AKAP8L (A-kinase anchoring protein 8 like), Bos taurus [A0A3Q1LXQ9]

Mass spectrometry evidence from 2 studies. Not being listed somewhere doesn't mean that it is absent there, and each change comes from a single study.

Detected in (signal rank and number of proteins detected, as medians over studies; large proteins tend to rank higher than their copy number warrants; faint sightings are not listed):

  myoblasts	rank 3300 of 4800 (1 study)

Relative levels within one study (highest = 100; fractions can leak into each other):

  endometrium decellularized extracellular matrix 100, oviduct decellularized extracellular matrix 54, ovarian medulla decellularized extracellular matrix 47

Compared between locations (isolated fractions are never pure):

  Bos taurus decellularized extracellular matrix | endometrium vs oviduct | 1.8-fold higher (n=10)